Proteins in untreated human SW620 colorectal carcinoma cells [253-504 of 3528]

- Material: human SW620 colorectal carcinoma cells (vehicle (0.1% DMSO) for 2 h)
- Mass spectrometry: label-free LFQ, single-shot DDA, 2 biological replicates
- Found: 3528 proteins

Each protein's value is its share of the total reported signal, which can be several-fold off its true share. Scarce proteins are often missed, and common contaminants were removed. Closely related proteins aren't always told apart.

253. PSMA7 – Proteasome subunit alpha type-7 [810 ppm]
254. SRSF1 – Serine/arginine-rich splicing factor 1 [800 ppm]
255. MYL12A/MYL12B – Myosin regulatory light chain 12A [800 ppm]
256. PRPF19 – Pre-mRNA-processing factor 19 [800 ppm]
257. TBCA – Tubulin-specific chaperone A [800 ppm]
258. ANXA3 – Annexin A3 [800 ppm]
259. EZR – Ezrin [800 ppm]
260. TLN1 – Talin-1 [790 ppm]
261. RPS14 – Small ribosomal subunit protein uS11 [790 ppm]
262. RBMX – RNA-binding motif protein, X chromosome [790 ppm]
263. SNRNP200 – U5 small nuclear ribonucleoprotein 200 kDa helicase [780 ppm]
264. CS – Citrate synthase, mitochondrial [780 ppm]
265. HMGB2 – High mobility group protein B2 [770 ppm]
266. HNRNPA0 – Heterogeneous nuclear ribonucleoprotein A0 [770 ppm]
267. PRDX2 – Peroxiredoxin-2 [770 ppm]
268. NACA – Nascent polypeptide-associated complex subunit alpha [770 ppm]
269. HSD17B10 – 3-hydroxyacyl-CoA dehydrogenase type-2 [760 ppm]
270. RBBP7 – Histone-binding protein RBBP7 [760 ppm]
271. MCM2 – DNA replication licensing factor MCM2 [760 ppm]
272. PHB2 – Prohibitin-2 [760 ppm]
273. DSTN – Destrin [760 ppm]
274. TALDO1 – Transaldolase [760 ppm]
275. PDCD6IP – Programmed cell death 6-interacting protein [760 ppm]
276. EIF4A3 – Eukaryotic initiation factor 4A-III [750 ppm]
277. HINT1 – Adenosine 5'-monophosphoramidase HINT1 [750 ppm]
278. RPL27A – Large ribosomal subunit protein uL15 [750 ppm]
279. MCM7 – DNA replication licensing factor MCM7 [750 ppm]
280. SF3B2 – Splicing factor 3B subunit 2 [750 ppm]
281. RPL8 – Large ribosomal subunit protein uL2 [730 ppm]
282. SERBP1 – SERPINE1 mRNA-binding protein 1 [730 ppm]
283. RTCB – RNA-splicing ligase RtcB homolog [730 ppm]
284. VCL – Vinculin [730 ppm]
285. SLC3A2 – Amino acid transporter heavy chain SLC3A2 [730 ppm]
286. EIF6 – Eukaryotic translation initiation factor 6 [720 ppm]
287. SSRP1 – FACT complex subunit SSRP1 [710 ppm]
288. GART – Trifunctional purine biosynthetic protein adenosine-3 [710 ppm]
289. RPL11 – Large ribosomal subunit protein uL5 [710 ppm]
290. CAPZA1 – F-actin-capping protein subunit alpha-1 [710 ppm]
291. NASP – Nuclear autoantigenic sperm protein [710 ppm]
292. MAT2A – S-adenosylmethionine synthase isoform type-2 [700 ppm]
293. PPP1CA – Serine/threonine-protein phosphatase PP1-alpha catalytic subunit [700 ppm]
294. HSPH1 – Heat shock protein 105 kDa [700 ppm]
295. IQGAP1 – Ras GTPase-activating-like protein IQGAP1 [700 ppm]
296. ERH – Enhancer of rudimentary homolog [700 ppm]
297. RUVBL1 – RuvB-like 1 [690 ppm]
298. CACYBP – Calcyclin-binding protein [690 ppm]
299. PPP2R1A – Serine/threonine-protein phosphatase 2A 65 kDa regulatory subunit A alpha isoform [690 ppm]
300. ELAVL1 – ELAV-like protein 1 [690 ppm]
301. PRKCSH – Glucosidase 2 subunit beta [690 ppm]
302. G6PD – Glucose-6-phosphate 1-dehydrogenase [690 ppm]
303. ALDH2 – Aldehyde dehydrogenase, mitochondrial [680 ppm]
304. VARS1 – Valine--tRNA ligase [680 ppm]
305. MDH1 – Malate dehydrogenase, cytoplasmic [680 ppm]
306. SNRPB/SNRPN – Small nuclear ribonucleoprotein-associated proteins B and B' [670 ppm]
307. MCM4 – DNA replication licensing factor MCM4 [670 ppm]
308. TRAP1 – Heat shock protein 75 kDa, mitochondrial [670 ppm]
309. RPS26/RPS26P11 – Small ribosomal subunit protein eS26 [670 ppm]
310. ILF2 – Interleukin enhancer-binding factor 2 [670 ppm]
311. RPL9 – Large ribosomal subunit protein uL6 [670 ppm]
312. PSMA6 – Proteasome subunit alpha type-6 [660 ppm]
313. PSMA5 – Proteasome subunit alpha type-5 [660 ppm]
314. RPL30 – Large ribosomal subunit protein eL30 [660 ppm]
315. RPL23A – Large ribosomal subunit protein uL23 [660 ppm]
316. RPL22 – Large ribosomal subunit protein eL22 [660 ppm]
317. OLA1 – Obg-like ATPase 1 [660 ppm]
318. PSMD11 – 26S proteasome non-ATPase regulatory subunit 11 [660 ppm]
319. RPL10 – Large ribosomal subunit protein uL16 [660 ppm]
320. EIF2S1 – Eukaryotic translation initiation factor 2 subunit 1 [660 ppm]
321. CAD – Multifunctional protein CAD [650 ppm]
322. SNRPD1 – Small nuclear ribonucleoprotein Sm D1 [650 ppm]
323. RPS25 – Small ribosomal subunit protein eS25 [650 ppm]
324. SNRPD2 – Small nuclear ribonucleoprotein Sm D2 [650 ppm]
325. HNRNPUL2 – Heterogeneous nuclear ribonucleoprotein U-like protein 2 [650 ppm]
326. YARS1 – Tyrosine--tRNA ligase, cytoplasmic [640 ppm]
327. RCC1 – Regulator of chromosome condensation [640 ppm]
328. H1-2 – Histone H1.2 [640 ppm]
329. MCM3 – DNA replication licensing factor MCM3 [640 ppm]
330. EIF3C/EIF3CL – Eukaryotic translation initiation factor 3 subunit C [630 ppm]
331. XPO1 – Exportin-1 [630 ppm]
332. EWSR1 – RNA-binding protein EWS [630 ppm]
333. CTNNB1 – Catenin beta-1 [620 ppm]
334. PRDX4 – Peroxiredoxin-4 [620 ppm]
335. PSMD1 – 26S proteasome non-ATPase regulatory subunit 1 [620 ppm]
336. RPL21 – Large ribosomal subunit protein eL21 [620 ppm]
337. RHOA – Transforming protein RhoA [620 ppm]
338. DDX19A – ATP-dependent RNA helicase DDX19A [620 ppm]
339. RPL13A – Large ribosomal subunit protein uL13 [610 ppm]
340. HNRNPAB – Heterogeneous nuclear ribonucleoprotein A/B [610 ppm]
341. SRSF6 – Serine/arginine-rich splicing factor 6 [610 ppm]
342. RUVBL2 – RuvB-like 2 [600 ppm]
343. TMSB10 – Thymosin beta-10 [600 ppm]
344. SNRPD3 – Small nuclear ribonucleoprotein Sm D3 [590 ppm]
345. MCM6 – DNA replication licensing factor MCM6 [590 ppm]
346. CAPRIN1 – Caprin-1 [590 ppm]
347. ALDH18A1 – Delta-1-pyrroline-5-carboxylate synthase [590 ppm]
348. CAND1 – Cullin-associated NEDD8-dissociated protein 1 [580 ppm]
349. DDX1 – ATP-dependent RNA helicase DDX1 [580 ppm]
350. NQO1 – NAD(P)H dehydrogenase [quinone] 1 [580 ppm]
351. LTA4H – Leukotriene A-4 hydrolase [580 ppm]
352. DDX6 – Probable ATP-dependent RNA helicase DDX6 [580 ppm]
353. TNS3 – Tensin-3 [570 ppm]
354. DUT – Deoxyuridine 5'-triphosphate nucleotidohydrolase, mitochondrial [570 ppm]
355. GMPS – GMP synthase [glutamine-hydrolyzing] [570 ppm]
356. EIF3I – Eukaryotic translation initiation factor 3 subunit I [570 ppm]
357. CDK1 – Cyclin-dependent kinase 1 [560 ppm]
358. RPL18A – Large ribosomal subunit protein eL20 [560 ppm]
359. ACTR2 – Actin-related protein 2 [560 ppm]
360. ALYREF – THO complex subunit 4 [560 ppm]
361. TAGLN2 – Transgelin-2 [560 ppm]
362. PAK2 – Serine/threonine-protein kinase PAK 2 [560 ppm]
363. RPL36 – Large ribosomal subunit protein eL36 [560 ppm]
364. MCM5 – DNA replication licensing factor MCM5 [560 ppm]
365. HNRNPDL – Heterogeneous nuclear ribonucleoprotein D-like [560 ppm]
366. SUB1 – Activated RNA polymerase II transcriptional coactivator p15 [560 ppm]
367. CSDE1 – Cold shock domain-containing protein E1 [560 ppm]
368. PYCR1 – Pyrroline-5-carboxylate reductase 1, mitochondrial [550 ppm]
369. SF3A1 – Splicing factor 3A subunit 1 [550 ppm]
370. RPS17 – Small ribosomal subunit protein eS17 [550 ppm]
371. SRRM2 – Serine/arginine repetitive matrix protein 2 [540 ppm]
372. IMMT – MICOS complex subunit MIC60 [540 ppm]
373. ARF1/ARF3 – ADP-ribosylation factor 1 [540 ppm]
374. UGDH – UDP-glucose 6-dehydrogenase [540 ppm]
375. LAP3 – Cytosol aminopeptidase [540 ppm]
376. PLS3 – Plastin-3 [530 ppm]
377. SRSF7 – Serine/arginine-rich splicing factor 7 [530 ppm]
378. RBM14 – RNA-binding protein 14 [530 ppm]
379. CAP1 – Adenylyl cyclase-associated protein 1 [530 ppm]
380. IARS1 – Isoleucine--tRNA ligase, cytoplasmic [530 ppm]
381. ACTR3 – Actin-related protein 3 [530 ppm]
382. LGALS3 – Galectin-3 [520 ppm]
383. LMO7 – LIM domain only protein 7 [520 ppm]
384. LUC7L2 – Putative RNA-binding protein Luc7-like 2 [520 ppm]
385. BSG – Basigin [520 ppm]
386. ABCE1 – ATP-binding cassette sub-family E member 1 [520 ppm]
387. MYH10 – Myosin-10 [520 ppm]
388. APEX1 – DNA repair nuclease/redox regulator APEX1 [520 ppm]
389. ANP32B – Acidic leucine-rich nuclear phosphoprotein 32 family member B [520 ppm]
390. TXNDC5 – Thioredoxin domain-containing protein 5 [510 ppm]
391. RPS27 – Small ribosomal subunit protein eS27 [510 ppm]
392. NEDD4 – E3 ubiquitin-protein ligase NEDD4 [510 ppm]
393. AIFM1 – Apoptosis-inducing factor 1, mitochondrial [510 ppm]
394. EIF3L – Eukaryotic translation initiation factor 3 subunit L [510 ppm]
395. HNRNPUL1 – Heterogeneous nuclear ribonucleoprotein U-like protein 1 [510 ppm]
396. NUMA1 – Nuclear mitotic apparatus protein 1 [510 ppm]
397. H3C1/H3-4/H3-3A/… – Histone H3.1 [500 ppm]
398. SERPINB1 – Leukocyte elastase inhibitor [500 ppm]
399. KPNA2 – Importin subunit alpha-1 [500 ppm]
400. PSMD6 – 26S proteasome non-ATPase regulatory subunit 6 [500 ppm]
401. COPA – Coatomer subunit alpha [500 ppm]
402. CHORDC1 – Cysteine and histidine-rich domain-containing protein 1 [500 ppm]
403. HNRNPH3 – Heterogeneous nuclear ribonucleoprotein H3 [490 ppm]
404. DDX17 – Probable ATP-dependent RNA helicase DDX17 [490 ppm]
405. G3BP2 – Ras GTPase-activating protein-binding protein 2 [490 ppm]
406. FEN1 – Flap endonuclease 1 [490 ppm]
407. PFAS – Phosphoribosylformylglycinamidine synthase [480 ppm]
408. PRPS2 – Ribose-phosphate pyrophosphokinase 2 [480 ppm]
409. TPR – Nucleoprotein TPR [480 ppm]
410. GARS1 – Glycine--tRNA ligase [480 ppm]
411. FSCN1 – Fascin [480 ppm]
412. RPL14 – Large ribosomal subunit protein eL14 [480 ppm]
413. RALY – RNA-binding protein Raly [470 ppm]
414. OAT – Ornithine aminotransferase, mitochondrial [470 ppm]
415. NSFL1C – NSFL1 cofactor p47 [470 ppm]
416. PSMC5 – 26S proteasome regulatory subunit 8 [470 ppm]
417. CTNNA1 – Catenin alpha-1 [470 ppm]
418. RPL35 – Large ribosomal subunit protein uL29 [460 ppm]
419. RPS28 – Small ribosomal subunit protein eS28 [460 ppm]
420. RNH1 – Ribonuclease inhibitor [460 ppm]
421. ETFB – Electron transfer flavoprotein subunit beta [460 ppm]
422. PSMC2 – 26S proteasome regulatory subunit 7 [460 ppm]
423. SRRT – Serrate RNA effector molecule homolog [460 ppm]
424. SNU13 – NHP2-like protein 1 [460 ppm]
425. S100A6 – Protein S100-A6 [460 ppm]
426. RARS1 – Arginine--tRNA ligase, cytoplasmic [460 ppm]
427. SLIRP – SRA stem-loop-interacting RNA-binding protein, mitochondrial [460 ppm]
428. PSMC4 – 26S proteasome regulatory subunit 6B [450 ppm]
429. BUB3 – Mitotic checkpoint protein BUB3 [450 ppm]
430. PSMC6 – 26S proteasome regulatory subunit 10B [450 ppm]
431. PSMD13 – 26S proteasome non-ATPase regulatory subunit 13 [450 ppm]
432. ANXA4 – Annexin A4 [450 ppm]
433. FH – Fumarate hydratase, mitochondrial [450 ppm]
434. HUWE1 – E3 ubiquitin-protein ligase HUWE1 [450 ppm]
435. NPEPPS – Puromycin-sensitive aminopeptidase [450 ppm]
436. PSMB1 – Proteasome subunit beta type-1 [450 ppm]
437. SLC2A1 – Solute carrier family 2, facilitated glucose transporter member 1 [450 ppm]
438. UQCRC1 – Cytochrome b-c1 complex subunit 1, mitochondrial [440 ppm]
439. RPL24 – Large ribosomal subunit protein eL24 [440 ppm]
440. THRAP3 – Thyroid hormone receptor-associated protein 3 [440 ppm]
441. EIF4H – Eukaryotic translation initiation factor 4H [440 ppm]
442. DHX15 – ATP-dependent RNA helicase DHX15 [440 ppm]
443. COPB2 – Coatomer subunit beta' [440 ppm]
444. GSPT1 – Eukaryotic peptide chain release factor GTP-binding subunit ERF3A [440 ppm]
445. ATPAF1 – ATP synthase mitochondrial F1 complex assembly factor 1 [440 ppm]
446. NSUN2 – RNA cytosine C(5)-methyltransferase NSUN2 [440 ppm]
447. CBX5 – Chromobox protein homolog 5 [430 ppm]
448. RPS5 – Small ribosomal subunit protein uS7 [430 ppm]
449. KHDRBS1 – KH domain-containing, RNA-binding, signal transduction-associated protein 1 [430 ppm]
450. GSS – Glutathione synthetase [430 ppm]
451. U2AF1 – Splicing factor U2AF 35 kDa subunit [430 ppm]
452. UBE2N/UBE2NL – Ubiquitin-conjugating enzyme E2 N [430 ppm]
453. TMPO – Lamina-associated polypeptide 2, isoform alpha [430 ppm]
454. COPB1 – Coatomer subunit beta [430 ppm]
455. DNAJA1 – DnaJ homolog subfamily A member 1 [430 ppm]
456. FKBP3 – Peptidyl-prolyl cis-trans isomerase FKBP3 [430 ppm]
457. HPRT1 – Hypoxanthine-guanine phosphoribosyltransferase [430 ppm]
458. RANBP2 – E3 SUMO-protein ligase RanBP2 [430 ppm]
459. NES – Nestin [430 ppm]
460. GNB1 – Guanine nucleotide-binding protein G(I)/G(S)/G(T) subunit beta-1 [420 ppm]
461. SRSF2 – Serine/arginine-rich splicing factor 2 [420 ppm]
462. TPT1 – Translationally-controlled tumor protein [420 ppm]
463. PYGB – Glycogen phosphorylase, brain form [420 ppm]
464. RAD23B – UV excision repair protein RAD23 homolog B [420 ppm]
465. ETFA – Electron transfer flavoprotein subunit alpha, mitochondrial [420 ppm]
466. SUGT1 – Protein SGT1 homolog [420 ppm]
467. ANP32A – Acidic leucine-rich nuclear phosphoprotein 32 family member A [420 ppm]
468. HADHA – Trifunctional enzyme subunit alpha, mitochondrial [420 ppm]
469. UPF1 – Regulator of nonsense transcripts 1 [420 ppm]
470. TUBA1C – Tubulin alpha-1C chain [420 ppm]
471. XRN2 – 5'-3' exoribonuclease 2 [420 ppm]
472. RPL19 – Large ribosomal subunit protein eL19 [420 ppm]
473. IPO7 – Importin-7 [420 ppm]
474. RPL23 – Large ribosomal subunit protein uL14 [420 ppm]
475. PSME1 – Proteasome activator complex subunit 1 [420 ppm]
476. BCLAF1 – Bcl-2-associated transcription factor 1 [420 ppm]
477. RCN1 – Reticulocalbin-1 [420 ppm]
478. RPS7 – Small ribosomal subunit protein eS7 [410 ppm]
479. RECQL – ATP-dependent DNA helicase Q1 [410 ppm]
480. PSMD4 – 26S proteasome non-ATPase regulatory subunit 4 [410 ppm]
481. SORD – Sorbitol dehydrogenase [410 ppm]
482. MACROH2A1 – Core histone macro-H2A.1 [410 ppm]
483. METAP2 – Methionine aminopeptidase 2 [410 ppm]
484. CTTN – Src substrate cortactin [400 ppm]
485. RRM1 – Ribonucleoside-diphosphate reductase large subunit [400 ppm]
486. SEPTIN9 – Septin-9 [400 ppm]
487. USP5 – Ubiquitin carboxyl-terminal hydrolase 5 [400 ppm]
488. MTPN – Myotrophin [400 ppm]
489. DDX39B – Spliceosome RNA helicase DDX39B [400 ppm]
490. SNRPF – Small nuclear ribonucleoprotein F [400 ppm]
491. PSMD3 – 26S proteasome non-ATPase regulatory subunit 3 [400 ppm]
492. GCN1 – Stalled ribosome sensor GCN1 [400 ppm]
493. LMNB2 – Lamin-B2 [400 ppm]
494. EIF4B – Eukaryotic translation initiation factor 4B [400 ppm]
495. RPL26 – Large ribosomal subunit protein uL24 [400 ppm]
496. ACADVL – Very long-chain specific acyl-CoA dehydrogenase, mitochondrial [400 ppm]
497. RSL1D1 – Ribosomal L1 domain-containing protein 1 [390 ppm]
498. EIF5B – Eukaryotic translation initiation factor 5B [390 ppm]
499. AK2 – Adenylate kinase 2, mitochondrial [390 ppm]
500. PPM1G – Protein phosphatase 1G [390 ppm]
501. CCAR2 – Cell cycle and apoptosis regulator protein 2 [390 ppm]
502. RPS24 – Small ribosomal subunit protein eS24 [390 ppm]
503. CTNND1 – Catenin delta-1 [390 ppm]
504. SARNP – SAP domain-containing ribonucleoprotein [390 ppm]